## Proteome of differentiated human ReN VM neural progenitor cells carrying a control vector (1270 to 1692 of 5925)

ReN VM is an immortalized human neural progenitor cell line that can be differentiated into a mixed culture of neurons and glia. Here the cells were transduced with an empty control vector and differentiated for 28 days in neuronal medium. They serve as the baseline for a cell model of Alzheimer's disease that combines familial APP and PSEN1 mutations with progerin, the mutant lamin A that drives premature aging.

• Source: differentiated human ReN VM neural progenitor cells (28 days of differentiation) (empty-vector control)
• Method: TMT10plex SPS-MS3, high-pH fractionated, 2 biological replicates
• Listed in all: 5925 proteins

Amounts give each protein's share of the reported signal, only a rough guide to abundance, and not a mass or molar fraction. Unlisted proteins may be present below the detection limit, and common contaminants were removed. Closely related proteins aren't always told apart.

rank	symbol	name	amount (ppm)	found_in
1270	UPF1	Regulator of nonsense transcripts 1	160	2/2
1271	CNRIP1	CB1 cannabinoid receptor-interacting protein 1	160	2/2
1272	NUP214	Nuclear pore complex protein Nup214	160	2/2
1273	ALG1	Chitobiosyldiphosphodolichol beta-mannosyltransferase	160	2/2
1274	PTTG1IP	Pituitary tumor-transforming gene 1 protein-interacting protein	160	2/2
1275	NAGK	N-acetyl-D-glucosamine kinase	160	2/2
1276	CAPN2	Calpain-2 catalytic subunit	160	2/2
1277	SRRM2	Serine/arginine repetitive matrix protein 2	160	2/2
1278	PITRM1	Presequence protease, mitochondrial	160	2/2
1279	H1-3	Histone H1.3	160	2/2
1280	NOVA2	RNA-binding protein Nova-2	160	2/2
1281	DBNL	Drebrin-like protein	160	2/2
1282	EIF2S1	Eukaryotic translation initiation factor 2 subunit 1	160	2/2
1283	CASP3	Caspase-3	160	2/2
1284	NDUFB10	NADH dehydrogenase [ubiquinone] 1 beta subcomplex subunit 10	160	2/2
1285	NUDT21	Cleavage and polyadenylation specificity factor subunit 5	160	2/2
1286	PSMB5	Proteasome subunit beta type-5	160	2/2
1287	NSFL1C	NSFL1 cofactor p47	160	2/2
1288	CYC1	Cytochrome c1, heme protein, mitochondrial	160	2/2
1289	CIRBP	Cold-inducible RNA-binding protein	150	2/2
1290	SMARCE1	SWI/SNF-related matrix-associated actin-dependent regulator of chromatin subfamily E member 1	150	2/2
1291	CSDE1	Cold shock domain-containing protein E1	150	2/2
1292	GTPBP6	Putative GTP-binding protein 6	150	2/2
1293	TSN	Translin	150	2/2
1294	ALDH3A2	Aldehyde dehydrogenase family 3 member A2	150	2/2
1295	LAMP2	Lysosome-associated membrane glycoprotein 2	150	2/2
1296	TMEM65	Transmembrane protein 65	150	2/2
1297	BROX	BRO1 domain-containing protein BROX	150	2/2
1298	RAB12	Ras-related protein Rab-12	150	2/2
1299	MCM2	DNA replication licensing factor MCM2	150	2/2
1300	MYL12B	Myosin regulatory light chain 12B	150	1/2
1301	NT5DC2	5'-nucleotidase domain-containing protein 2	150	2/2
1302	MRPL39	Large ribosomal subunit protein mL39	150	2/2
1303	CRABP1	Cellular retinoic acid-binding protein 1	150	2/2
1304	NIT2	Omega-amidase NIT2	150	2/2
1305	ISOC1	Isochorismatase domain-containing protein 1	150	2/2
1306	TFG	Protein TFG	150	2/2
1307	OCIAD1	OCIA domain-containing protein 1	150	2/2
1308	PREPL	Prolyl endopeptidase-like	150	2/2
1309	PCCB	Propionyl-CoA carboxylase beta chain, mitochondrial	150	2/2
1310	PFKP	ATP-dependent 6-phosphofructokinase, platelet type	150	2/2
1311	COPS3	COP9 signalosome complex subunit 3	150	2/2
1312	MCM3	DNA replication licensing factor MCM3	150	2/2
1313	RPS26	Small ribosomal subunit protein eS26	150	2/2
1314	ACBD3	Golgi resident protein GCP60	150	2/2
1315	BDH2	Dehydrogenase/reductase SDR family member 6	150	2/2
1316	PTMA	Prothymosin alpha	150	2/2
1317	NDUFS5	NADH dehydrogenase [ubiquinone] iron-sulfur protein 5	150	2/2
1318	SEPTIN5	Septin-5	150	2/2
1319	CTSC	Dipeptidyl peptidase 1	150	2/2
1320	TRIM2	Tripartite motif-containing protein 2	150	2/2
1321	GNG12	Guanine nucleotide-binding protein G(I)/G(S)/G(O) subunit gamma-12	150	2/2
1322	MYBBP1A	Myb-binding protein 1A	150	2/2
1323	ATP6V0A1	V-type proton ATPase 116 kDa subunit a 1	150	2/2
1324	PTCD3	Small ribosomal subunit protein mS39	150	2/2
1325	TKFC	Triokinase/FMN cyclase	150	2/2
1326	PSIP1	PC4 and SFRS1-interacting protein	150	2/2
1327	CUL2	Cullin-2	150	2/2
1328	BPHL	Serine hydrolase BPHL	150	2/2
1329	PLP1	Myelin proteolipid protein	150	2/2
1330	KPNA1	Importin subunit alpha-5	150	2/2
1331	NDUFB5	NADH dehydrogenase [ubiquinone] 1 beta subcomplex subunit 5, mitochondrial	150	2/2
1332	ACSS3	Acyl-CoA synthetase short-chain family member 3, mitochondrial	150	2/2
1333	XRN2	5'-3' exoribonuclease 2	150	2/2
1334	GNAQ	Guanine nucleotide-binding protein G(q) subunit alpha	150	2/2
1335	GFM1	Elongation factor G, mitochondrial	150	2/2
1336	RPS15	Small ribosomal subunit protein uS19	150	2/2
1337	KYAT3	Kynurenine--oxoglutarate transaminase 3	150	2/2
1338	SH3BGRL	Adapter SH3BGRL	150	2/2
1339	PSMD4	26S proteasome non-ATPase regulatory subunit 4	150	2/2
1340	CUL1	Cullin-1	150	2/2
1341	MAP1A	Microtubule-associated protein 1A	150	2/2
1342	ATXN2L	Ataxin-2-like protein	150	2/2
1343	SNX27	Sorting nexin-27	150	2/2
1344	AIMP2	Aminoacyl tRNA synthase complex-interacting multifunctional protein 2	150	2/2
1345	UBA3	NEDD8-activating enzyme E1 catalytic subunit	150	2/2
1346	SSR3	Translocon-associated protein subunit gamma	150	2/2
1347	AIP	AH receptor-interacting protein	150	2/2
1348	PCYOX1	Prenylcysteine oxidase 1	150	2/2
1349	ARMCX3	Armadillo repeat-containing X-linked protein 3	150	2/2
1350	TM9SF4	Transmembrane 9 superfamily member 4	150	2/2
1351	VAT1	Synaptic vesicle membrane protein VAT-1 homolog	150	2/2
1352	NIPSNAP1	Protein NipSnap homolog 1	150	2/2
1353	CNPY3	Protein canopy homolog 3	150	2/2
1354	SRI	Sorcin	150	2/2
1355	AIMP1	Aminoacyl tRNA synthase complex-interacting multifunctional protein 1	150	2/2
1356	NDUFB7	NADH dehydrogenase [ubiquinone] 1 beta subcomplex subunit 7	150	2/2
1357	PFDN4	Prefoldin subunit 4	150	2/2
1358	MYH14	Myosin-14	150	2/2
1359	TRMT10C	tRNA methyltransferase 10 homolog C	150	2/2
1360	TMX2	Thioredoxin-related transmembrane protein 2	150	2/2
1361	STUB1	E3 ubiquitin-protein ligase CHIP	150	2/2
1362	DNAJC10	DnaJ homolog subfamily C member 10	150	2/2
1363	SACM1L	Phosphatidylinositol-3-phosphatase SAC1	150	2/2
1364	NOMO2	BOS complex subunit NOMO2	150	2/2
1365	SMS	Spermine synthase	140	2/2
1366	MVD	Diphosphomevalonate decarboxylase	140	2/2
1367	ITGA7	Integrin alpha-7	140	2/2
1368	MPST	3-mercaptopyruvate sulfurtransferase	140	2/2
1369	PPP3CA	Protein phosphatase 3 catalytic subunit alpha	140	2/2
1370	LRRC40	Leucine-rich repeat-containing protein 40	140	2/2
1371	TMEM43	Transmembrane protein 43	140	2/2
1372	NDUFAF2	NADH dehydrogenase [ubiquinone] 1 alpha subcomplex assembly factor 2	140	2/2
1373	TSNAX	Translin-associated protein X	140	2/2
1374	S100A11	Protein S100-A11	140	2/2
1375	CXADR	Coxsackievirus and adenovirus receptor	140	2/2
1376	RPS14	Small ribosomal subunit protein uS11	140	2/2
1377	HIP1	Huntingtin-interacting protein 1	140	2/2
1378	BCAP29	B-cell receptor-associated protein 29	140	2/2
1379	HNRNPLL	Heterogeneous nuclear ribonucleoprotein L-like	140	2/2
1380	GMPPB	Mannose-1-phosphate guanylyltransferase catalytic subunit beta	140	2/2
1381	KIF1B	Kinesin-like protein KIF1B	140	2/2
1382	SDCBP	Syntenin-1	140	2/2
1383	SNRPB2	U2 small nuclear ribonucleoprotein B''	140	2/2
1384	BRK1	Protein BRICK1	140	2/2
1385	TSFM	Elongation factor Ts, mitochondrial	140	2/2
1386	PSMD7	26S proteasome non-ATPase regulatory subunit 7	140	2/2
1387	EIF6	Eukaryotic translation initiation factor 6	140	2/2
1388	MAGOHB	Protein mago nashi homolog 2	140	2/2
1389	RAB35	Ras-related protein Rab-35	140	2/2
1390	IKBIP	Inhibitor of nuclear factor kappa-B kinase-interacting protein	140	2/2
1391	NIF3L1	NIF3-like protein 1	140	2/2
1392	MCCC1	Methylcrotonoyl-CoA carboxylase subunit alpha, mitochondrial	140	2/2
1393	TRAPPC3	Trafficking protein particle complex subunit 3	140	2/2
1394	MTCH1	Mitochondrial carrier homolog 1	140	2/2
1395	CMPK1	UMP-CMP kinase	140	2/2
1396	EIF4B	Eukaryotic translation initiation factor 4B	140	2/2
1397	PSMB7	Proteasome subunit beta type-7	140	2/2
1398	FGF1	Fibroblast growth factor 1	140	2/2
1399	ARAF	Serine/threonine-protein kinase A-Raf	140	2/2
1400	PMPCA	Mitochondrial-processing peptidase subunit alpha	140	2/2
1401	SLC25A22	Mitochondrial glutamate carrier 1	140	2/2
1402	ERG28	Ergosterol biosynthetic protein 28 homolog	140	2/2
1403	M6PR	Cation-dependent mannose-6-phosphate receptor	140	2/2
1404	RAP2B	Ras-related protein Rap-2b	140	2/2
1405	S100A16	Protein S100-A16	140	2/2
1406	H3C1	Histone H3.1	140	1/2
1407	CNPY2	Protein canopy homolog 2	140	2/2
1408	DYNC1LI1	Cytoplasmic dynein 1 light intermediate chain 1	140	2/2
1409	MSMO1	Methylsterol monooxygenase 1	140	2/2
1410	CCDC124	Coiled-coil domain-containing protein 124	140	2/2
1411	SRGAP3	SLIT-ROBO Rho GTPase-activating protein 3	140	2/2
1412	CSK	Tyrosine-protein kinase CSK	140	2/2
1413	MRPL37	Large ribosomal subunit protein mL37	140	2/2
1414	ANXA7	Annexin A7	140	2/2
1415	NTPCR	Cancer-related nucleoside-triphosphatase	140	2/2
1416	DAG1	Dystroglycan 1	140	2/2
1417	DCX	Neuronal migration protein doublecortin	140	2/2
1418	MPDU1	Mannose-P-dolichol utilization defect 1 protein	140	2/2
1419	SKIC8	Superkiller complex protein 8	140	2/2
1420	GMPR2	GMP reductase 2	140	2/2
1421	MOB4	MOB-like protein phocein	140	2/2
1422	PSMB3	Proteasome subunit beta type-3	140	2/2
1423	EXD2	Exonuclease 3'-5' domain-containing protein 2	140	2/2
1424	GSTK1	Glutathione S-transferase kappa 1	140	2/2
1425	MRPL3	Large ribosomal subunit protein uL3m	140	2/2
1426	DAD1	Dolichyl-diphosphooligosaccharide--protein glycosyltransferase subunit DAD1	140	2/2
1427	COMT	Catechol O-methyltransferase	140	2/2
1428	TGOLN2	Trans-Golgi network integral membrane protein 2	140	2/2
1429	ALG5	Dolichyl-phosphate beta-glucosyltransferase	140	2/2
1430	UBE2V2	Ubiquitin-conjugating enzyme E2 variant 2	140	2/2
1431	METAP2	Methionine aminopeptidase 2	140	2/2
1432	NDUFA2	NADH dehydrogenase [ubiquinone] 1 alpha subcomplex subunit 2	140	2/2
1433	CAB39	Calcium-binding protein 39	140	2/2
1434	TMEM109	Voltage-gated monoatomic cation channel TMEM109	140	2/2
1435	FAHD2A	Oxaloacetate tautomerase FAHD2A, mitochondrial	140	2/2
1436	PSMB1	Proteasome subunit beta type-1	140	2/2
1437	NCBP1	Nuclear cap-binding protein subunit 1	140	2/2
1438	EIF5	Eukaryotic translation initiation factor 5	140	2/2
1439	ADPRS	ADP-ribosylhydrolase ARH3	140	2/2
1440	MCM6	DNA replication licensing factor MCM6	140	2/2
1441	MRPL49	Large ribosomal subunit protein mL49	140	2/2
1442	IAH1	Isoamyl acetate-hydrolyzing esterase 1 homolog	140	2/2
1443	TUBA1B	Tubulin alpha-1B chain	140	1/2
1444	DDX42	ATP-dependent RNA helicase DDX42	130	2/2
1445	HP1BP3	Heterochromatin protein 1-binding protein 3	130	2/2
1446	LGALS3	Galectin-3	130	2/2
1447	EDC4	Enhancer of mRNA-decapping protein 4	130	2/2
1448	PMVK	Phosphomevalonate kinase	130	2/2
1449	EARS2	Nondiscriminating glutamyl-tRNA synthetase EARS2, mitochondrial	130	2/2
1450	SAMHD1	Deoxynucleoside triphosphate triphosphohydrolase SAMHD1	130	2/2
1451	CRK	Adapter molecule crk	130	2/2
1452	EMC1	ER membrane protein complex subunit 1	130	2/2
1453	ATAT1	Alpha-tubulin N-acetyltransferase 1	130	2/2
1454	RAB3GAP1	Rab3 GTPase-activating protein catalytic subunit	130	2/2
1455	SMC2	Structural maintenance of chromosomes protein 2	130	2/2
1456	ASS1	Argininosuccinate synthase	130	2/2
1457	BUB3	Mitotic checkpoint protein BUB3	130	2/2
1458	CASK	Peripheral plasma membrane protein CASK	130	2/2
1459	ATXN10	Ataxin-10	130	2/2
1460	SEC14L3	SEC14-like protein 3	130	1/2
1461	RAB8B	Ras-related protein Rab-8B	130	2/2
1462	PFN2	Profilin-2	130	2/2
1463	EI24	Etoposide-induced protein 2.4 homolog	130	2/2
1464	CD59	CD59 glycoprotein	130	2/2
1465	RPL22	Large ribosomal subunit protein eL22	130	2/2
1466	ATL3	Atlastin-3	130	2/2
1467	FADS2	Acyl-CoA 6-desaturase	130	2/2
1468	CISD2	CDGSH iron-sulfur domain-containing protein 2	130	2/2
1469	PMPCB	Mitochondrial-processing peptidase subunit beta	130	2/2
1470	NUP155	Nuclear pore complex protein Nup155	130	2/2
1471	HDAC2	Histone deacetylase 2	130	2/2
1472	XPO7	Exportin-7	130	2/2
1473	NCALD	Neurocalcin-delta	130	2/2
1474	RABGAP1	Rab GTPase-activating protein 1	130	2/2
1475	NCLN	BOS complex subunit NCLN	130	2/2
1476	LIPA	Lysosomal acid lipase/cholesteryl ester hydrolase	130	2/2
1477	UBFD1	Ubiquitin domain-containing protein UBFD1	130	2/2
1478	SEC23B	Protein transport protein Sec23B	130	2/2
1479	ATP5PF	ATP synthase peripheral stalk subunit F6, mitochondrial	130	2/2
1480	EMC7	Endoplasmic reticulum membrane protein complex subunit 7	130	2/2
1481	LIMA1	LIM domain and actin-binding protein 1	130	2/2
1482	ARPC5	Actin-related protein 2/3 complex subunit 5	130	2/2
1483	HCFC1	Host cell factor 1	130	2/2
1484	ADAM9	Disintegrin and metalloproteinase domain-containing protein 9	130	2/2
1485	HMOX2	Heme oxygenase 2	130	2/2
1486	RABEP1	Rab GTPase-binding effector protein 1	130	2/2
1487	LCMT1	Leucine carboxyl methyltransferase 1	130	2/2
1488	DNAAF5	Dynein axonemal assembly factor 5	130	2/2
1489	APH1A	Gamma-secretase subunit APH-1A	130	2/2
1490	NAXE	NAD(P)H-hydrate epimerase	130	2/2
1491	MYL12A	Myosin regulatory light chain 12A	130	1/2
1492	STXBP1	Syntaxin-binding protein 1	130	2/2
1493	LMAN2L	VIP36-like protein	130	2/2
1494	WNK1	Serine/threonine-protein kinase WNK1	130	2/2
1495	LGMN	Legumain	130	2/2
1496	UQCRH	Cytochrome b-c1 complex subunit 6, mitochondrial	130	2/2
1497	GATM	Glycine amidinotransferase, mitochondrial	130	2/2
1498	FKBP5	Peptidyl-prolyl cis-trans isomerase FKBP5	130	2/2
1499	SF3B5	Splicing factor 3B subunit 5	130	2/2
1500	PLS3	Plastin-3	130	2/2
1501	OXA1L	Mitochondrial inner membrane protein OXA1L	130	2/2
1502	VPS4A	Vacuolar protein sorting-associated protein 4A	130	2/2
1503	GLB1	Beta-galactosidase	130	2/2
1504	STT3B	Dolichyl-diphosphooligosaccharide--protein glycosyltransferase subunit STT3B	130	2/2
1505	DARS2	Aspartate--tRNA ligase, mitochondrial	130	2/2
1506	SGPL1	Sphingosine-1-phosphate lyase 1	130	2/2
1507	KIF5C	Kinesin heavy chain isoform 5C	130	2/2
1508	ETHE1	Persulfide dioxygenase ETHE1, mitochondrial	130	2/2
1509	STX7	Syntaxin-7	130	2/2
1510	HDHD5	Haloacid dehalogenase-like hydrolase domain-containing 5	130	2/2
1511	RALB	Ras-related protein Ral-B	130	2/2
1512	IRGQ	Immunity-related GTPase family Q protein	130	2/2
1513	GNA13	Guanine nucleotide-binding protein subunit alpha-13	130	2/2
1514	PDXK	Pyridoxal kinase	130	2/2
1515	MCAM	Cell surface glycoprotein MUC18	130	2/2
1516	GORASP2	Golgi reassembly-stacking protein 2	130	2/2
1517	COPS5	COP9 signalosome complex subunit 5	130	2/2
1518	TMEM97	Sigma intracellular receptor 2	130	2/2
1519	SUN2	SUN domain-containing protein 2	130	2/2
1520	SMAP1	Stromal membrane-associated protein 1	130	2/2
1521	MTAP	S-methyl-5'-thioadenosine phosphorylase	130	2/2
1522	PIGU	GPI-anchor transamidase component PIGU	130	2/2
1523	SSRP1	FACT complex subunit SSRP1	130	2/2
1524	CYP51A1	Lanosterol 14-alpha demethylase	130	2/2
1525	RAB2B	Ras-related protein Rab-2B	130	2/2
1526	SMARCA4	SWI/SNF-related matrix-associated actin-dependent regulator of chromatin subfamily A member 4	130	2/2
1527	HAT1	Histone acetyltransferase type B catalytic subunit	130	2/2
1528	DYNLRB1	Dynein light chain roadblock-type 1	130	2/2
1529	FXR1	RNA-binding protein FXR1	130	2/2
1530	SWAP70	Switch-associated protein 70	130	2/2
1531	MRPL1	Large ribosomal subunit protein uL1m	130	2/2
1532	SLC25A12	Electrogenic aspartate/glutamate antiporter SLC25A12, mitochondrial	130	2/2
1533	NUCB2	Nucleobindin-2	130	2/2
1534	LNPK	Endoplasmic reticulum junction formation protein lunapark	130	2/2
1535	AHSA1	Activator of 90 kDa heat shock protein ATPase homolog 1	130	2/2
1536	H2BC26	Histone H2B type 3-B	130	1/2
1537	NDUFA13	NADH dehydrogenase [ubiquinone] 1 alpha subcomplex subunit 13	130	2/2
1538	ALYREF	THO complex subunit 4	130	2/2
1539	GNL1	Guanine nucleotide-binding protein-like 1	130	2/2
1540	PRCP	Lysosomal Pro-X carboxypeptidase	130	2/2
1541	SCRIB	Protein scribble homolog	130	2/2
1542	NUP88	Nuclear pore complex protein Nup88	130	2/2
1543	USP39	Ubiquitin carboxyl-terminal hydrolase 39	130	2/2
1544	ATP6V1E1	V-type proton ATPase subunit E 1	130	2/2
1545	MYO6	Unconventional myosin-VI	130	2/2
1546	SLC35B2	Adenosine 3'-phospho 5'-phosphosulfate transporter 1	130	2/2
1547	SOX9	Transcription factor SOX-9	120	2/2
1548	VPS26A	Vacuolar protein sorting-associated protein 26A	120	2/2
1549	SELENBP1	Methanethiol oxidase	120	2/2
1550	NME3	Nucleoside diphosphate kinase 3	120	2/2
1551	RMDN1	Regulator of microtubule dynamics protein 1	120	2/2
1552	PITHD1	PITH domain-containing protein 1	120	2/2
1553	RPS21	Small ribosomal subunit protein eS21	120	2/2
1554	CCDC127	Coiled-coil domain-containing protein 127	120	2/2
1555	VPS33A	Vacuolar protein sorting-associated protein 33A	120	2/2
1556	TMED4	Transmembrane emp24 domain-containing protein 4	120	2/2
1557	LMNA	Prelamin-A/C	120	2/2
1558	NDUFB9	NADH dehydrogenase [ubiquinone] 1 beta subcomplex subunit 9	120	2/2
1559	PLAA	Phospholipase A-2-activating protein	120	2/2
1560	PSMA3	Proteasome subunit alpha type-3	120	2/2
1561	PNPT1	Polyribonucleotide nucleotidyltransferase 1, mitochondrial	120	2/2
1562	GOLGA2	Golgin subfamily A member 2	120	2/2
1563	RBM8A	RNA-binding protein 8A	120	2/2
1564	EIF2A	Eukaryotic translation initiation factor 2A	120	2/2
1565	SDHB	Succinate dehydrogenase [ubiquinone] iron-sulfur subunit, mitochondrial	120	2/2
1566	SEC13	Protein SEC13 homolog	120	2/2
1567	SV2A	Synaptic vesicle glycoprotein 2A	120	2/2
1568	ADSS2	Adenylosuccinate synthetase isozyme 2	120	2/2
1569	RSL1D1	Ribosomal L1 domain-containing protein 1	120	2/2
1570	HNRNPF	Heterogeneous nuclear ribonucleoprotein F	120	2/2
1571	GYG1	Glycogenin-1	120	2/2
1572	UBLCP1	Ubiquitin-like domain-containing CTD phosphatase 1	120	2/2
1573	GMPPA	Mannose-1-phosphate guanylyltransferase regulatory subunit alpha	120	2/2
1574	RHBDD2	Rhomboid domain-containing protein 2	120	2/2
1575	COL6A1	Collagen alpha-1(VI) chain	120	2/2
1576	RSU1	Ras suppressor protein 1	120	2/2
1577	DUT	Deoxyuridine 5'-triphosphate nucleotidohydrolase, mitochondrial	120	2/2
1578	PPIF	Peptidyl-prolyl cis-trans isomerase F, mitochondrial	120	2/2
1579	ERGIC2	Endoplasmic reticulum-Golgi intermediate compartment protein 2	120	2/2
1580	CSNK2B	Casein kinase II subunit beta	120	2/2
1581	ATG3	Ubiquitin-like-conjugating enzyme ATG3	120	2/2
1582	LSM1	U6 snRNA-associated Sm-like protein LSm1	120	2/2
1583	NDUFS6	NADH dehydrogenase [ubiquinone] iron-sulfur protein 6, mitochondrial	120	2/2
1584	PTPA	Serine/threonine-protein phosphatase 2A activator	120	2/2
1585	DEK	Protein DEK	120	2/2
1586	ATP6V1G1	V-type proton ATPase subunit G 1	120	2/2
1587	REXO2	Oligoribonuclease, mitochondrial	120	2/2
1588	EIF2B1	Translation initiation factor eIF2B subunit alpha	120	2/2
1589	DDRGK1	DDRGK domain-containing protein 1	120	2/2
1590	ACOT9	Acyl-coenzyme A thioesterase 9, mitochondrial	120	2/2
1591	UBXN4	UBX domain-containing protein 4	120	2/2
1592	PALS1	Protein PALS1	120	2/2
1593	BAG2	BAG family molecular chaperone regulator 2	120	2/2
1594	CSTB	Cystatin-B	120	2/2
1595	AGPS	Alkyldihydroxyacetonephosphate synthase, peroxisomal	120	2/2
1596	PRKAR2B	cAMP-dependent protein kinase type II-beta regulatory subunit	120	2/2
1597	USP47	Ubiquitin carboxyl-terminal hydrolase 47	120	2/2
1598	TOMM5	Mitochondrial import receptor subunit TOM5 homolog	120	1/2
1599	RAB21	Ras-related protein Rab-21	120	2/2
1600	HDAC1	Histone deacetylase 1	120	2/2
1601	MRPS23	Small ribosomal subunit protein mS23	120	2/2
1602	DLG1	Disks large homolog 1	120	2/2
1603	MRPL47	Large ribosomal subunit protein uL29m	120	2/2
1604	COPS6	COP9 signalosome complex subunit 6	120	2/2
1605	CBX5	Chromobox protein homolog 5	120	2/2
1606	MRPS9	Small ribosomal subunit protein uS9m	120	2/2
1607	LZTFL1	Leucine zipper transcription factor-like protein 1	120	2/2
1608	PYM1	Partner of Y14 and mago	120	2/2
1609	HTRA1	Serine protease HTRA1	120	2/2
1610	CBR4	3-oxoacyl-[acyl-carrier-protein] reductase	120	2/2
1611	NHLRC2	NHL repeat-containing protein 2	120	2/2
1612	MRPS17	Small ribosomal subunit protein uS17m	120	1/2
1613	RBMX	RNA-binding motif protein, X chromosome	120	2/2
1614	LMNB1	Lamin-B1	120	2/2
1615	ACYP2	Acylphosphatase-2	120	2/2
1616	SKP1	S-phase kinase-associated protein 1	120	2/2
1617	CTSA	Lysosomal protective protein	120	2/2
1618	EDF1	Endothelial differentiation-related factor 1	120	2/2
1619	PCYT2	Ethanolamine-phosphate cytidylyltransferase	120	2/2
1620	GABARAPL2	Gamma-aminobutyric acid receptor-associated protein-like 2	120	2/2
1621	PIP4K2B	Phosphatidylinositol 5-phosphate 4-kinase type-2 beta	120	2/2
1622	BCL7A	B-cell CLL/lymphoma 7 protein family member A	120	2/2
1623	COL4A1	Collagen alpha-1(IV) chain	120	2/2
1624	ABHD16A	Phosphatidylserine lipase ABHD16A	120	2/2
1625	MRPL46	Large ribosomal subunit protein mL46	120	2/2
1626	EXOC4	Exocyst complex component 4	120	2/2
1627	MRPL10	Large ribosomal subunit protein uL10m	120	2/2
1628	SDR39U1	Epimerase family protein SDR39U1	120	2/2
1629	SARNP	SAP domain-containing ribonucleoprotein	120	2/2
1630	CAPZA2	F-actin-capping protein subunit alpha-2	120	2/2
1631	CMBL	Carboxymethylenebutenolidase homolog	120	2/2
1632	ZNF207	BUB3-interacting and GLEBS motif-containing protein ZNF207	120	2/2
1633	SLC27A3	Long-chain fatty acid transport protein 3	120	2/2
1634	PXMP2	Peroxisomal membrane protein 2	120	2/2
1635	LANCL2	LanC-like protein 2	120	2/2
1636	EFHD2	EF-hand domain-containing protein D2	120	2/2
1637	YTHDF3	YTH domain-containing family protein 3	120	2/2
1638	FEN1	Flap endonuclease 1	120	2/2
1639	ATP6V1F	V-type proton ATPase subunit F	120	2/2
1640	ADRM1	Proteasomal ubiquitin receptor ADRM1	120	2/2
1641	PABPN1	Polyadenylate-binding protein 2	120	2/2
1642	NOMO1	BOS complex subunit NOMO1	120	2/2
1643	TMEM33	Transmembrane protein 33	120	2/2
1644	SUPT5H	Transcription elongation factor SPT5	120	2/2
1645	ATAD3B	ATPase family AAA domain-containing protein 3B	120	2/2
1646	DNAJA1	DnaJ homolog subfamily A member 1	120	2/2
1647	POLR2E	DNA-directed RNA polymerases I, II, and III subunit RPABC1	120	2/2
1648	ISYNA1	Inositol-3-phosphate synthase 1	120	2/2
1649	NUDCD1	NudC domain-containing protein 1	120	2/2
1650	PLCG1	1-phosphatidylinositol 4,5-bisphosphate phosphodiesterase gamma-1	120	2/2
1651	CUTA	Protein CutA	120	2/2
1652	RBM4	RNA-binding protein 4	120	2/2
1653	PDCD5	Programmed cell death protein 5	120	2/2
1654	DHODH	Dihydroorotate dehydrogenase (quinone), mitochondrial	120	2/2
1655	PM20D2	Xaa-Arg dipeptidase	120	2/2
1656	BTF3	Transcription factor BTF3	120	2/2
1657	MFN2	Mitofusin-2	110	2/2
1658	SFXN3	Sideroflexin-3	110	2/2
1659	NOLC1	Nucleolar and coiled-body phosphoprotein 1	110	2/2
1660	COPZ1	Coatomer subunit zeta-1	110	2/2
1661	PYCR2	Pyrroline-5-carboxylate reductase 2	110	2/2
1662	EXOC7	Exocyst complex component 7	110	2/2
1663	KIF21A	Kinesin-like protein KIF21A	110	2/2
1664	TRAPPC5	Trafficking protein particle complex subunit 5	110	2/2
1665	NAT14	Probable N-acetyltransferase 14	110	2/2
1666	ATAD1	Outer mitochondrial transmembrane helix translocase	110	2/2
1667	GBF1	Golgi-specific brefeldin A-resistance guanine nucleotide exchange factor 1	110	2/2
1668	DYNLL1	Dynein light chain 1, cytoplasmic	110	2/2
1669	HSPA13	Heat shock 70 kDa protein 13	110	2/2
1670	CDK5RAP3	CDK5 regulatory subunit-associated protein 3	110	2/2
1671	VPS13C	Intermembrane lipid transfer protein VPS13C	110	2/2
1672	SGTA	Small glutamine-rich tetratricopeptide repeat-containing protein alpha	110	2/2
1673	GPX7	Glutathione peroxidase 7	110	2/2
1674	GATD1	Glutamine amidotransferase-like class 1 domain-containing protein 1	110	2/2
1675	MAPRE3	Microtubule-associated protein RP/EB family member 3	110	2/2
1676	UBQLN4	Ubiquilin-4	110	2/2
1677	UBE2R2	Ubiquitin-conjugating enzyme E2 R2	110	2/2
1678	RPL37A	Large ribosomal subunit protein eL43	110	2/2
1679	SMC1A	Structural maintenance of chromosomes protein 1A	110	2/2
1680	ACSBG1	Long-chain-fatty-acid--CoA ligase ACSBG1	110	2/2
1681	APOO	MICOS complex subunit MIC26	110	2/2
1682	RAE1	mRNA export factor RAE1	110	2/2
1683	MDN1	Midasin	110	2/2
1684	DDX23	Probable ATP-dependent RNA helicase DDX23	110	2/2
1685	ACOT7	Cytosolic acyl coenzyme A thioester hydrolase	110	2/2
1686	EXOC2	Exocyst complex component 2	110	2/2
1687	NT5C	5'(3')-deoxyribonucleotidase, cytosolic type	110	2/2
1688	SNRPE	Small nuclear ribonucleoprotein E	110	2/2
1689	IPO4	Importin-4	110	2/2
1690	ABCF1	ATP-binding cassette sub-family F member 1	110	2/2
1691	SNRPD3	Small nuclear ribonucleoprotein Sm D3	110	2/2
1692	STXBP3	Syntaxin-binding protein 3	110	2/2